**1-Cys peroxiredoxin (Prx6b) in Drosophila melanogaster [A1Z892]**

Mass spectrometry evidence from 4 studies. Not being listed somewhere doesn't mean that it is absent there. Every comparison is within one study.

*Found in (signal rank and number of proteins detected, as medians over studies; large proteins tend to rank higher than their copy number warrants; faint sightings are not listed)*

- testis — rank 850 of 5700 (1 study)
- midgut — rank 450 of 1400 (2 studies, 350 to 560)
- embryo — rank 1000 of 1600 (1 study)